Glycine max LOC100788630 (Peptidase A1 domain-containing protein)

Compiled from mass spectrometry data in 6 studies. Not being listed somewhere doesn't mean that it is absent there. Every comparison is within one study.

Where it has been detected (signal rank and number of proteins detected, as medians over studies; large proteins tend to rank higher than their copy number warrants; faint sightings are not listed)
alternative protein food | rank 720 of 4300 (1 study)
root | rank 1400 of 5500 (1 study)
leaf | rank 820 of 1900 (3 studies, 260 to 1000)
seed | rank 1200 of 3500 (1 study)

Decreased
first trifoliate leaves of soybean (Williams 82) seedlings grown hydroponically | low phosphate vs high phosphate | 1.9x (n=3)
roots including hypocotyl of 4-day-old soybean seedlings, flooding-tolerant mutant line | flooding (2 days) vs non-flooded, in mutant line | 1.8x (n=3)